Trypanosoma cruzi Uncharacterized protein (Tc00.1047053510947.30)

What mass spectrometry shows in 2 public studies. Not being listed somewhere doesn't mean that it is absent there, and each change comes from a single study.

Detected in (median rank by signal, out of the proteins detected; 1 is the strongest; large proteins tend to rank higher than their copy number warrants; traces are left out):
- cultured cells — #820 of 1900 (1 study)
- cultured cells — #940 of 1900 (1 study)
- amastigotes — #1500 of 4700 (1 study)
- trypomastigotes — #1300 of 3400 (1 study)
- epimastigotes — #4500 of 7500 (1 study)